**Cmbl Carboxymethylenebutenolidase homolog, Rattus norvegicus**

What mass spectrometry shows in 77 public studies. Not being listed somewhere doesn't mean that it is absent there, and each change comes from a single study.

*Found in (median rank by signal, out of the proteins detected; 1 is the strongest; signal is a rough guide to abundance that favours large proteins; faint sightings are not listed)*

- gastrocnemius muscle  rank 26 of 400 (1 study)
- kidney  rank 370 of 4000 (6 studies, 270 to 550)
- heart left ventricle  rank 420 of 3300 (5 studies, 410 to 690)
- liver  rank 420 of 3000 (14 studies, middle half 350 to 670)
- left ventricle  rank 560 of 5400 (1 study)
- right ventricle  rank 460 of 3200 (2 studies, 350 to 570)
- kidney tubules  rank 780 of 5900 (1 study)
- skeletal muscle  rank 560 of 2600 (2 studies, 470 to 650)
- primary hepatocytes  rank 510 of 2200 (1 study)
- heart  rank 510 of 2100 (14 studies, middle half 450 to 650)
- intestinal fluid  rank 250 of 480 (1 study)
- bronchoalveolar lavage fluid  rank 420 of 1100 (1 study)
- muscle  rank 500 of 1400 (1 study)
- plantaris muscle  rank 460 of 1100 (1 study)
- left atrium  rank 1000 of 5600 (1 study)
- right atrium  rank 1100 of 5700 (1 study)
- urine  rank 670 of 1900 (1 study)
- submandibular gland  rank 1100 of 4700 (1 study)
- liver microtissues  rank 490 of 880 (1 study)
- glomerulus  rank 1300 of 6200 (1 study)
- heart ventricle  rank 870 of 2100 (1 study)
- neurointermediate lobe of pituitary  rank 1700 of 7400 (2 studies, 1600 to 1900)
- INS-1E cells  rank 2200 of 10000 (1 study)
- medial prefrontal cortex  rank 1500 of 4500 (1 study)
- spinal cord  rank 1700 of 5500 (4 studies, 1400 to 3400)
- PC12 cells  rank 1300 of 2900 (2 studies, 810 to 1800)
- cultured neuronal cells  rank 1900 of 6300 (1 study)
- INS-1 cells  rank 1800 of 5000 (1 study)
- lateral septum  rank 1600 of 3800 (1 study)
- nucleus accumbens  rank 2100 of 5900 (2 studies, 1400 to 2900)
- cochlea  rank 1300 of 2000 (1 study)
- INS-1 832/13 cells  rank 1600 of 3200 (1 study)
- colon  rank 1200 of 1800 (1 study)
- NR8383 cells  rank 2200 of 6000 (1 study)
- medial amygdala  rank 2000 of 4500 (1 study)
- brain  rank 1600 of 2800 (5 studies, 1200 to 3100)
- trigeminal ganglion  rank 2100 of 4800 (1 study)
- frontal cortex  rank 2300 of 5800 (2 studies, 1200 to 3400)
- testis  rank 1800 of 3100 (3 studies, 1500 to 2600)
- cerebellar white matter  rank 2400 of 4900 (1 study)
- hippocampus  rank 2600 of 5200 (6 studies, 2000 to 3300)
- cerebral cortex  rank 2400 of 3900 (1 study)
- neocortex  rank 2200 of 3300 (1 study)
- lung  rank 3200 of 6400 (2 studies, 1900 to 4600)
- cerebellum molecular layer  rank 3400 of 5100 (1 study)

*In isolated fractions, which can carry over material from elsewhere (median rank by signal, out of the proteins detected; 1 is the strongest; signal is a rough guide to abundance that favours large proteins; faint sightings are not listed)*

- juxtamedullary renal cortex, depleted of abundant proteins  rank 280 of 1500 (1 study)
- outer renal cortex, depleted of abundant proteins  rank 300 of 1500 (1 study)
- INS-1E cells, cytoplasm  rank 1100 of 6800 (1 study)
- liver, microsomes  rank 1000 of 5400 (1 study)

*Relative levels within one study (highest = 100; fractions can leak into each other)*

- left ventricle 100, right ventricle 95, left atrium 40, right atrium 36
- kidney 100, liver 83, heart 70, skeletal muscle 61, down to lung 5
- kidney 100, skeletal muscle 65, testis 11, lung 5
- kidney 100, liver 95, brain 20, testis 18
- fractions of INS-1E cells: cytoplasm 100, whole 34, membranes 2, nucleus 2

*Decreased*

- neonatal rat ventricular myocytes in culture; Tbx18 transduction vs GFP transduction: 1.4x (n=5)

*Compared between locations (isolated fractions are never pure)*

- Rattus norvegicus; brain vs liver: 4.8x lower (n=3)
- Rattus norvegicus INS-1E cells; cytoplasm vs total lysate: 2.2x higher (n=3)
- Rattus norvegicus INS-1E cells; membrane fraction vs total lysate: 19x lower (n=3)
- Rattus norvegicus INS-1E cells; nucleus vs total lysate: 18x lower (n=3)
- Rattus norvegicus; kidney vs lung: 22x higher (n=8, technical repeats)
- Rattus norvegicus; tubules vs glomeruli, after ex vivo perifusion: 2.2x higher (n=3)
- heart tissue of rats; left atrium vs left ventricle: 2.5x lower (n=3)
- Rattus norvegicus; liver vs brain: 4.4x higher (n=8, technical repeats)
- Rattus norvegicus; lung vs kidney: 22x lower (n=4)
- Rattus norvegicus; skeletal muscle vs liver, both fresh frozen: 2.2x lower (n=4)
- heart tissue of rats; right atrium vs right ventricle: 2.6x lower (n=3)
- Rattus norvegicus; testis vs liver, both fresh frozen: 19x lower (n=4)
- Rattus norvegicus; testis vs kidney: 9.1x lower (n=4)
- Rattus norvegicus; testis vs liver: 5x lower (n=3)